**ABC transporter (RHTO_02583) in Rhodotorula toruloides**

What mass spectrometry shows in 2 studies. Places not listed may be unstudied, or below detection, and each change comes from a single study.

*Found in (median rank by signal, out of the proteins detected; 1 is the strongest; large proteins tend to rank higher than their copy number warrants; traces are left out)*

cultured cells; rank 920 of 2800 (1 study)

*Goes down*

120 h stationary phase vs 48 h exponential phase, in Rhodotorula toruloides cells grown on xylose in batch bioreactors: 3.2-fold (n=3)
168 h late stationary phase vs 48 h exponential phase, in Rhodotorula toruloides cells grown on xylose in batch bioreactors: 3-fold (n=3)